# YGR127W – Uncharacterized protein YGR127W, Saccharomyces cerevisiae

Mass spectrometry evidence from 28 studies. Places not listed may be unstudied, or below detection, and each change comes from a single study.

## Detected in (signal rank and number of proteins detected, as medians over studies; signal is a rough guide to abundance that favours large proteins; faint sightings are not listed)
- cultured cells	#1800 of 3600 (19 studies, middle half 1300 to 2400)

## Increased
- wild-type Saccharomyces cerevisiae cells grown in SCD medium | tunicamycin (4 h) vs untreated | quantified only in WT tunicamycin 4 h (n=4)
- soluble fraction of Saccharomyces cerevisiae cultures | 42 °C for 30 min then recovery at 25 °C vs 25 °C | 2.4x (n=3)
- Saccharomyces cerevisiae chemostat cultures at dilution rate 0.2 per hour | nitrogen limitation (C/N 50) vs carbon limitation | 1.5x (n=2)
- diploid SK1 budding yeast cells | 10 h vs 0 h in sporulation medium | 1.7x (n=3)
- Saccharomyces cerevisiae BY4741 cells | 2 h glycerol at 37°C vs glucose, wild type | 4.8x (n=4)
- haploid Saccharomyces cerevisiae cells grown in SCD medium | prior heat shock vs no heat shock, 1 h glucose starvation | 1.9x (n=4)
- haploid Saccharomyces cerevisiae cells grown in SCD medium | prior heat shock vs no heat shock, 20 h glucose starvation | 3x (n=4)
- haploid Saccharomyces cerevisiae cells grown in SCD medium | prior heat shock vs no heat shock, 1 h glucose starvation with antimycin A | 3x (n=4)
- haploid Saccharomyces cerevisiae cells grown in SCD medium | prior heat shock vs no heat shock, 20 h glucose starvation with antimycin A | 2.4x (n=4)

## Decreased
- Saccharomyces cerevisiae cells | 2 h recovery vs YPE growth, wild type | 1.9x (n=3)
- Saccharomyces cerevisiae W303-derived yeast cells | pho81 deletion vs wild type, both under phosphate starvation | 1.5x (n=3)
- Saccharomyces cerevisiae W303-derived yeast cells | atg13 pho81 double deletion vs wild type, both under phosphate starvation | 1.5x (n=3)

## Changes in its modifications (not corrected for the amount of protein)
- S301 phosphorylation (P53275): Saccharomyces cerevisiae cells grown in synthetic dextrose complete medium | rapamycin for 1 h vs untreated, in npr1 deletion cells | 1.7x higher (n=3)
- S301 phosphorylation (P53275): Saccharomyces cerevisiae cells grown in SD medium | 8 days of starvation vs exponential growth, both untreated | 3.6x higher (n=3)